Danio rerio pdca – Phosducin [F8W512]

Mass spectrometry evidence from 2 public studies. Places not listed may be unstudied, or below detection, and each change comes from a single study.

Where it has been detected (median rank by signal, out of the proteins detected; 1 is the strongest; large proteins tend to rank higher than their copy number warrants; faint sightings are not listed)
eye  no. 440 of 1700 (2 studies, 390 to 500)

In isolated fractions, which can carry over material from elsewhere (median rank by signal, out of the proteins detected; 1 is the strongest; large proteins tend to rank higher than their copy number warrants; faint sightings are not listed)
retina photoreceptors, outer segments  no. 230 of 1000 (1 study)

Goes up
whole eyes of adult zebrafish | bbs1 knockout vs wild type | 1.6x (n=4)